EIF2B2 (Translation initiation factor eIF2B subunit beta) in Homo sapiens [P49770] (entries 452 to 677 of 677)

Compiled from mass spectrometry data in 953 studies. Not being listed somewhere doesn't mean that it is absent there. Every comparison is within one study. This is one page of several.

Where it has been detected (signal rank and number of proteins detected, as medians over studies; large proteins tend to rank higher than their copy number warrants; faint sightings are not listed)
* NBL-S cells — #2300 of 3900 (1 study)
* MOLT-16 cells — #2200 of 3400 (1 study)
* pelvis — #2800 of 5400 (1 study)
* iPSC-derived cortical neurons — #2800 of 5500 (2 studies, 2000 to 3500)
* A1847 cells — #2500 of 4400 (1 study)
* astrocytes (Homo sapiens with Severe acute respiratory syndrome coronavirus 2) — #2800 of 5600 (1 study)
* CA1 region of hippocampus — #2700 of 5300 (1 study)
* OVCAR-3 cells — #3500 of 8700 (2 studies, 2400 to 4600)
* HPB-ALL cells — #2100 of 3200 (1 study)
* KGN cells — #2400 of 4100 (3 studies, 2100 to 2700)
* iPSC-derived cardiomyocyte differentiation culture — #2500 of 4400 (1 study)
* AsPC-1 cells — #2800 of 5300 (2 studies, 2500 to 3000)
* ABC-1 cells — #2200 of 3300 (1 study)
* ChiPS4 cells — #2400 of 3900 (1 study)
* NT2-D1 cells — #2600 of 4800 (1 study)
* CD3+ T cells — #2100 of 3100 (1 study)
* glioblastoma primary cells — #2100 of 3200 (1 study)
* frontal cortex — #2300 of 3700 (1 study)
* dermal fibroblasts — #2900 of 5800 (7 studies, 1300 to 3700)
* foreskin fibroblasts — #3300 of 7200 (1 study)
* CD4+ T cells — #3400 of 7700 (2 studies, 2400 to 4300)
* myocardium — #3000 of 6000 (1 study)
* MCF7 and T47D cells — #3300 of 7400 (1 study)
* patient-derived glioblastoma cells — #2500 of 4100 (1 study)
* skull bone marrow — #2500 of 4300 (1 study)
* mammary xenograft tumor (Homo sapiens with Mus musculus) — #3500 of 8100 (1 study)
* SNU-C5 cells (Homo sapiens with Escherichia coli) — #3700 of 9100 (1 study)
* astrocytes (Homo sapiens with Human immunodeficiency virus 1 with Severe acute respiratory syndrome coronavirus 2) — #2900 of 5600 (1 study)
* myotubes — #2700 of 4800 (1 study)
* colon — #2600 of 4600 (4 studies, 1900 to 3200)
* synovial membrane — #3300 of 7000 (1 study)
* neurons — #3000 of 5800 (1 study)
* A549 cells (Homo sapiens with Simian adenovirus Y25 with Severe acute respiratory syndrome coronavirus 2) — #3200 of 6400 (1 study)
* peripheral blood leukemia cells — #3000 of 5600 (3 studies, 2900 to 3500)
* embryoid bodies — #3400 of 7200 (1 study)
* HFFF-TERT fibroblasts (Homo sapiens with Vaccinia virus) — #3300 of 6900 (2 studies, 2800 to 3800)
* occipital cortex — #2400 of 3800 (1 study)
* prefrontal cortex — #3700 of 8500 (1 study)
* HT-29 cells — #3400 of 7500 (5 studies, 1900 to 3600)
* NCI-H1568 cells — #3400 of 7200 (1 study)
* HFFF-TERT fibroblasts — #3300 of 6900 (2 studies, 2700 to 3900)
* CHME3 cells — #2400 of 3800 (1 study)
* mesangial cells — #3300 of 6800 (1 study)
* MDA-MB-415 cells — #2500 of 4000 (1 study)
* T-ALL cells — #3400 of 7500 (1 study)
* ARPE-19 cells — #3200 of 6600 (2 studies, 2700 to 3800)
* double-positive cells — #3000 of 5800 (1 study)
* meibomian gland carcinoma cells — #2500 of 3800 (1 study)
* iPSC-derived neural cells — #3600 of 8300 (1 study)
* ALL-SIL cells — #2300 of 3300 (1 study)
* Burkitt lymphoma tumor — #2800 of 4900 (1 study)
* VL-17A cells — #3100 of 6100 (1 study)
* stem cell-derived cardiomyocyte aggregates — #2500 of 4000 (1 study)
* jejunal mucosa — #3200 of 6400 (1 study)
* pancreatic cancer cell lines — #2400 of 3500 (1 study)
* head and neck squamous cell carcinoma tumor — #3900 of 9200 (1 study)
* MD55A3 cells — #3500 of 7700 (1 study)
* pancreatic stroma — #3000 of 5300 (1 study)
* left ventricle — #3200 of 6200 (3 studies, 2500 to 4700)
* Huh7 xenograft tumor (Homo sapiens with Mus musculus) — #2700 of 4400 (1 study)
* skin — #3000 of 5300 (2 studies, 2900 to 3000)
* C-28/I2 cells — #2500 of 3800 (1 study)
* C3A cells — #2400 of 3400 (1 study)
* oral squamous cell carcinoma — #2800 of 4600 (1 study)
* LS174T cells — #2800 of 4700 (2 studies, 1800 to 3800)
* H4 cells — #2900 of 5100 (1 study)
* gingival fibroblasts (Homo sapiens with Human alphaherpesvirus 1) — #3000 of 5200 (1 study)
* ovarian clear cell carcinoma cells — #3200 of 6100 (1 study)
* brainstem — #2600 of 4000 (1 study)
* kidney organoids — #2600 of 3800 (2 studies, 2200 to 2900)
* CD4+ CAR-T cells — #3000 of 5100 (1 study)
* KMS-34 cells — #2800 of 4700 (1 study)
* high-grade glioma — #2800 of 4600 (1 study)
* peripheral blood leukocytes — #2700 of 4100 (1 study)
* aortic smooth muscle cells — #3000 of 5300 (1 study)
* A549 cells (Homo sapiens with Human adenovirus C serotype 5) — #3100 of 5600 (1 study)
* hepatocytes — #2800 of 4500 (5 studies, 2100 to 2800)
* CD4+CCR6+ T cells — #3000 of 5000 (1 study)
* KM12C cells — #3500 of 6800 (1 study)
* SCaBER cells — #3100 of 5400 (1 study)
* OVSAHO cells — #3000 of 5000 (1 study)
* colon mucosa — #3000 of 4900 (1 study)
* KBM-7 cells — #3700 of 7500 (1 study)
* peripheral blood mononuclear cells — #3300 of 6100 (4 studies, 2600 to 3900)
* HaCaT cells (Homo sapiens with Human alphaherpesvirus 1) — #3300 of 5800 (1 study)
* CaOV3 cells — #3100 of 5000 (1 study)
* HFFF2 cells — #3500 of 6700 (1 study)
* induced hepatocytes — #3300 of 5900 (1 study)
* BT-20 cells — #3400 of 6000 (2 studies, 2100 to 4600)
* jejunal enterocytes — #3400 of 6200 (1 study)
* iPSC-derived midbrain dopaminergic neurons — #3600 of 6800 (2 studies, 3200 to 3900)
* K029A cells — #3500 of 6600 (1 study)
* iPSC-derived astrocytes — #3600 of 6900 (3 studies, 3400 to 3700)
* LGG275 astrocytoma cells — #3200 of 5300 (1 study)
* SNU-C5 cells — #4000 of 8000 (1 study)
* iPSC-derived dopaminergic neurons — #4100 of 8800 (1 study)
* intestinal organoid monolayers (Homo sapiens with microbial community) — #3500 of 6300 (1 study)
* AC16 cells (Homo sapiens with Severe acute respiratory syndrome coronavirus 2) — #2900 of 4400 (1 study)
* NCI-H660 cells — #4300 of 9500 (1 study)
* KM12SM cells — #3700 of 6700 (1 study)
* colorectal tumor — #3200 of 5100 (4 studies, 1500 to 4100)
* iPSC-derived retinal pigment epithelium — #3900 of 7600 (1 study)
* CD8+ CAR-T cells — #3600 of 6400 (1 study)
* HK-2 cells (Homo sapiens with Severe acute respiratory syndrome coronavirus 2) — #3000 of 4300 (1 study)
* memory T cells — #3400 of 5500 (1 study)
* hippocampal graft (Homo sapiens with Mus musculus) — #4000 of 7600 (1 study)
* Flp-In T-REx 293 cells — #4200 of 8300 (1 study)
* cultured adipocytes — #3500 of 6000 (1 study)
* kidney — #3300 of 5200 (2 studies, 2700 to 3900)
* SW1990 cells — #3800 of 7000 (1 study)
* thoracic aorta — #3800 of 6800 (1 study)
* ES-2 cells — #3200 of 4800 (1 study)
* carotid atherosclerotic plaque — #3100 of 4400 (1 study)
* naive T cells — #3400 of 5400 (1 study)
* brain organoids (Homo sapiens with Oropouche virus) — #3400 of 5200 (1 study)
* tonsil — #3300 of 5000 (1 study)
* right atrium — #3400 of 5200 (1 study)
* BEAS-2B cells — #3500 of 5100 (2 studies, 1700 to 5300)
* kidney tubulointerstitium — #4000 of 6800 (1 study)
* interventricular septum — #3600 of 5400 (1 study)
* esophagus — #3900 of 6000 (1 study)
* soleus muscle — #3800 of 5800 (1 study)
* left atrium — #3700 of 5300 (1 study)
* liver metastasis — #4300 of 7000 (1 study)
* anterior lens capsule — #3800 of 5500 (1 study)
* pluripotent stem cells — #3900 of 5600 (1 study)
* peripheral blood AML blasts — #3800 of 5500 (1 study)
* white matter — #4300 of 6900 (1 study)
* OV231 cells — #4400 of 7200 (1 study)
* NCI-H929 cells — #4900 of 8500 (1 study)
* JJN-3 cells — #4900 of 8400 (1 study)
* cultured breast cell line — #4500 of 6900 (1 study)
* metastatic pancreatic ductal adenocarcinoma tumor — #4700 of 7000 (1 study)
* LM2 cells — #4800 of 7400 (1 study)

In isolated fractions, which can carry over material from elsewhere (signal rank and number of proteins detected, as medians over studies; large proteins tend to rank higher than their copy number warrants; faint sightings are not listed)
* MIHA cells, extracellular vesicles — #110 of 1800 (1 study)
* IMR-90 cells, soluble fraction — #1200 of 7100 (1 study)
* HEK293 cells, cytosol — #840 of 3500 (1 study)
* AMO-1 cells, cell surface — #930 of 3300 (1 study)
* K562 cells, NP-40-soluble fraction — #1400 of 5400 (1 study)
* fibroblasts, cytosol — #1500 of 6100 (1 study)
* fibroblasts, cytosol (Homo sapiens with Murine respirovirus) — #1600 of 5900 (1 study)
* A549 cells, early endosomes (Homo sapiens with Influenza A virus) — #2100 of 7400 (1 study)
* A549 cells, late endosomes (Homo sapiens with Influenza A virus) — #2100 of 7200 (1 study)

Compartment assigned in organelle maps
* cytosol — NCI-H2009 cells, NCI-H727 cells, iNeurons
* cytosol, including cytoskeleton — HCC827 cells, MCF7 cells

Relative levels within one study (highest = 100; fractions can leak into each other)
* thyroid cancer cells 100, haematopoietic and lymphoid cancer cell lines 65, skin cancer cell lines 61, soft tissue cancer cell lines 59, down to upper aerodigestive tract cancer cell lines 40
* SET-2 cells 100, HEL92.1.7 cells 95, OCI-AML2 cells 87, KG-1 cells 82, down to SKM-1 cells 42
* A431 cells 100, SK-MEL-147 cells 65, K562 cells 63, BLM cells 62, down to NCI-H2030 cells 39
* PANC-1 cells 100, HPAC cells 91, Panc 10.05 cells 68, MIA PaCa-2 cells 58, down to SW1990 cells 31
* NCI-H1437 cells culture medium 100, NCI-H1975 cells culture medium 89, NCI-H23 cells culture medium 47
* reticulocytes 100, bone marrow reticulocytes 27, red blood cells 24
* fractions of neural stem cells: cytosol 100, whole 78, nucleus 43

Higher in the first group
* primary B cells isolated from human peripheral blood and cultured; EBV infection (2 days) vs uninfected: 1.5x (n=3)
* primary B cells isolated from human peripheral blood and cultured; EBV infection (4 days) vs uninfected: 1.6x (n=3)
* primary B cells isolated from human peripheral blood and cultured; EBV infection (7 days) vs uninfected: 1.6x (n=3)
* primary B cells isolated from human peripheral blood and cultured; EBV infection (14 days) vs uninfected: 1.5x (n=3)
* primary B cells isolated from human peripheral blood and cultured; EBV infection (28 days) vs uninfected: 1.4x (n=3)
* human BxPC-3 pancreatic ductal adenocarcinoma cells; RS-35d (20 µM, 24 h) vs DMSO vehicle: 2.1x (n=3)
* human Calu-3 cells; SARS-CoV-2 infection (24 h) vs mock: 1.5x (n=3)
* crude chromatin fraction of human HEK293 cells; heat shock vs control: 2.4x (n=3)
* crude chromatin fraction of human HEK293 cells; heat shock followed by recovery vs control: 2.3x (n=3)
* human HEK293T cells; MG132 vs DMSO in complete medium: 1.7x (n=4)
* human HEK293T cells; MG132 vs DMSO in cysteine-free medium: 2.3x (n=4)
* human iPSC-derived cells carrying doxycycline-inducible NGN2, cultured feeder-free; day 7 of neuronal induction vs undifferentiated iPSCs: 1.6x (n=3)
* human iPSC-derived cells carrying doxycycline-inducible NGN2, cultured feeder-free; day 14 of neuronal induction vs undifferentiated iPSCs: 1.5x (n=3)
* culture medium of human kidney PDGFRβ+ mesenchymal cells; TGF-β1 (96 h) vs untreated: 1.5x (n=3)
* formalin-fixed paraffin-embedded liver tissue from patients with hepatocellular carcinoma; lymphocyte-rich hepatocellular carcinoma vs adjacent normal tissue: 1.6x (n=13)
* human MCF-7 breast cancer cells; FGF2 (24 h) vs control: 1.8x (n=3)
* human MCF-7 breast cancer cells; FGF4 (24 h) vs control: 1.7x (n=3)
* human MCF-7 breast cancer cells FACS-sorted from 3D spheroids; co-culture with neural progenitor cells vs spheroids alone: 1.5x (n=4)
* human induced pluripotent stem cell-derived retinal pigment epithelium monolayers; 12 h after enzymatic dissociation vs undissociated monolayer: 1.3x (n=3)
* human RKO colon carcinoma cells; vemurafenib-resistant vs vemurafenib-sensitive parental cells: 2x (n=7)
* extracellular vesicles from human U266 multiple myeloma cells vs extracellular vesicles from human MM.1s multiple myeloma cells; U266 EVs vs MM.1s EVs: 4.7x (n=3)

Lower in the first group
* human bone marrow reticulocytes vs human circulating reticulocytes isolated from peripheral blood; bone marrow (immature) reticulocytes vs circulating reticulocytes: 3.6x (n=4)
* human BT-549 breast cancer cells vs human MCF-10A breast epithelial cells; BT-549 triple-negative breast cancer cells vs non-tumorigenic MCF-10A cells: 2x (n=9)
* secreted proteins in conditioned medium of cultured human cells; STM METTL3 inhibitor vs DMSO: 1.4x (n=4)
* human neocortex-derived neuroepithelial stem cell cultures; 60 days of differentiation vs undifferentiated stem cells: 1.7x (n=3)
* microdissected parenchymal regions of pancreas from pancreatic ductal adenocarcinoma patients; neoplastic parenchyma vs histologically healthy acinar parenchyma: 1.7x (n=9)
* human HEK293T cells; DMAC1 knockout vs wild type: 1.8x (n=3)
* human HEK293T cells; NDUFAF4 knockout vs wild type: 1.5x (n=3)
* human HMC3 microglial cells; narciclasine (24 h) vs DMSO: 1.6x (n=3)
* H9 human embryonic stem cells differentiating into induced neurons by NGN2 induction; day 1 vs day 0 of neuronal differentiation: 1.3x (n=2)
* H9 human embryonic stem cells differentiating into induced neurons by NGN2 induction; day 2 vs day 0 of neuronal differentiation: 1.4x (n=2)
* H9 human embryonic stem cells differentiating into induced neurons by NGN2 induction; day 8 vs day 0 of neuronal differentiation: 1.7x (n=2)
* H9 human embryonic stem cells differentiating into induced neurons by NGN2 induction; day 10 vs day 0 of neuronal differentiation: 1.4x (n=2)
* human induced pluripotent stem cells 201B7 vs human dermal fibroblasts HDF1388 in culture; iPSC 201B7 vs parental dermal fibroblasts: 3.5x (n=3)
* human NGN3-inducible iPSC-derived neurons (NGN3m line) differentiated in culture; day 1 vs day 0 of doxycycline-induced NGN3 differentiation: 1.7x (n=3)
* human Ff-I01 iPSCs differentiated into hepatocyte-like cells in 2D culture; day 13 of differentiation vs day 0 iPSCs: 1.6x (n=3)
* human Ff-I01 iPSCs differentiated into hepatocyte-like cells in 2D culture; day 17 of differentiation vs day 0 iPSCs: 1.9x (n=2)
* immortalized human KM155C25 skeletal muscle satellite cells; differentiation day 1 (24 h) vs proliferating myoblasts (day -1): 1.4x (n=3)
* immortalized human KM155C25 skeletal muscle satellite cells; differentiation day 2 (48 h) vs proliferating myoblasts (day -1): 1.3x (n=3)
* human LUHMES cells differentiated towards neurons in culture; day 15 of differentiation vs day 0, wild type: 1.6x (n=3)
* single human MDA cells; fixed for 24 h (0.3) vs fresh: 1.6x (n=19)
* human MDA-MB-231 breast cancer cells; palbociclib (7 days) vs DMSO, in serum-containing medium: 1.4x (n=2)
* human MDA-MB-231 triple-negative breast cancer cells; radioresistant vs parental (radiosensitive): 1.6x (n=3)
* formalin-fixed paraffin-embedded pancreas tissue from people; acinar cell carcinoma vs normal: 1.7x (n=9)
* formalin-fixed paraffin-embedded pancreas tissue from people; pancreatoblastoma vs normal: 1.9x (n=9)
* formalin-fixed paraffin-embedded pancreas tissue from people; pancreatic ductal adenocarcinoma vs normal: 2.2x (n=9)
* human PaTu-8902 pancreatic cancer cells; 500 nM brequinar (7 days) vs DMSO: 1.5x (n=3)
* human PC-3 prostate cancer cells; long-term zinc treatment vs untreated: 1.7x (n=3)
* laser-microdissected cells from formalin-fixed prostate tissue of a patient with signet ring cell carcinoma; signet ring carcinoma cells vs non-cancerous epithelial cells: 1.6x (n=3)
* human erythrocytes isolated from peripheral blood vs human circulating reticulocytes isolated from peripheral blood; erythrocytes vs circulating reticulocytes: 4x (n=4)
* human ReNcell neural stem cells differentiated into neurons; day 3 vs day 0 of neuronal induction, 2D culture: 1.3x (n=2)
* human ReNcell neural stem cells differentiated into neurons; day 18 vs day 0 of neuronal induction, 2D culture: 1.4x (n=2)
* human SH-SY5Y neuroblastoma cells; retinoic acid (7 days) vs vehicle: 5.1x (n=3)
* human SH-SY5Y neuroblastoma cells; differentiated vs undifferentiated, wild type: 1.7x (n=3)
* human SH-SY5Y neuroblastoma cells; retinoic acid in 10% FBS for 6 days vs undifferentiated: 1.7x (n=3)
* human SKOV3-IP1 ovarian cancer cells; 500 nM decitabine vs untreated: 1.8x (n=3)

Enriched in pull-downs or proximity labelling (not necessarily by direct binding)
* streptavidin BioID pull-downs from human HEK293 T-REx Flp-In cells; BirA*-FTO pull-down vs NLS-BirA*: quantified only in FTO bait (n=4)
* anti-GFP pull-downs from human HEK293 cells expressing ZCCHC4-GFP vs anti-GFP pull-downs from human HEK293 cells expressing GFP; ZCCHC4-GFP pull-down vs GFP alone: quantified only in ZCCHC4-GFP (n=6)
* BioID streptavidin pull-downs from human HEK293T cells; TRMT112-BirA* pull-down vs BirA* alone: 2.5x (n=5)
* anti-AAK1 immunoprecipitates from human hTERT RPE1 cells; anti-AAK1 IP from wild-type vs AAK1 knockout cells: 7.2x (n=4)
* centrosome-bait immunoprecipitates from iPSC-derived human neural stem cells (day 15); CDK5RAP2 pull-down vs no-antibody control, DMSO-treated: quantified only in CDK5RAP2 DMSO (n=4)
* centrosome-bait immunoprecipitates from iPSC-derived human neural stem cells (day 15); CDK5RAP2 pull-down vs no-antibody control, both nocodazole-treated: quantified only in CDK5RAP2 nocodazole (n=4)
* centrosome-bait immunoprecipitates from iPSC-derived human neurons (day 40); CDK5RAP2 pull-down vs no-antibody control: quantified only in CDK5RAP2 (n=4)
* probe-labelled proteins enriched by NeutrAvidin pull-down from human Jurkat cells; probe XO44 (2 µM, 1 h) vs DMSO: 7.8x (n=3)
* XO44 probe pull-downs from human MV4-11 cells; 1 µM XO44 probe vs no probe (DMSO only): quantified only in Probe only (n=2)
* RNA pull-downs from differentiated primary human skeletal muscle myotubes; TMEM9B-AS1 RNA pull-down vs negative control RNA pull-down: quantified only in TMEM9B-AS1 RNA (n=3)
* APEX2 proximity-labelling streptavidin pull-downs from human U2OS Flp-In T-REx cells expressing mitochondria-anchored FRB-FIS1; APEX2-ULK1 wild type vs APEX2 alone, both tethered to mitochondria: quantified only in ULK1 wild-type (n=3)

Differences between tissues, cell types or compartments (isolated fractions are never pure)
* Homo sapiens CD4+ T cells; nucleus vs cytosol, resting cells: 4x lower (n=3)
* Homo sapiens CD4+ T cells; membrane/organelle fraction vs cytosol, resting cells: 2.9x lower (n=3)
* Homo sapiens HEK293F cells; nuclear fraction vs cytoplasmic fraction: 4.4x lower (n=4)
* human neural stem cells; nucleus vs whole cell input: 1.7x lower (n=4)
* human neural stem cells; nucleus vs cytosol: 2.2x lower (n=4)
* Homo sapiens; hSYN1::dTomato+ neurons vs SOX2::EGFP+ progenitors at day 90: 1.4x higher (n=3)
* Homo sapiens; PC3 vs 22RV1 cells, both vehicle controls in full medium: 1.9x higher (n=2)